TCDM_08578 (Acetyl-CoA carboxylase) in Trypanosoma cruzi [V5BGP0]

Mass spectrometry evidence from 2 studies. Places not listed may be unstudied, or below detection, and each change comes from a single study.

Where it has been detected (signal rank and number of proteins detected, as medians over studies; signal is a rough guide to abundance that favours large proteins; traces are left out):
  cultured cells  #330 of 3400 (2 studies, 160 to 500)
  cultured cells (Trypanosoma cruzi with Rattus norvegicus)  #500 of 3100 (1 study)

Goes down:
  metacyclic trypomastigotes vs epimastigotes [Trypanosoma cruzi Sylvio X10 metacyclic trypomastigotes purified from culture vs Trypanosoma cruzi Sylvio X10 epimastigotes from axenic culture]: 2.1x (n=4)
  amastigotes vs epimastigotes [Trypanosoma cruzi Sylvio X10 amastigotes purified from infected H9-C2 cardiomyocyte cultures vs Trypanosoma cruzi Sylvio X10 epimastigotes from axenic culture]: 2.5x (n=4)
  cell-derived trypomastigotes vs epimastigotes [Trypanosoma cruzi Sylvio X10 cell culture-derived trypomastigotes from infected H9-C2 cardiomyocyte cultures vs Trypanosoma cruzi Sylvio X10 epimastigotes from axenic culture]: 2.7x (n=4)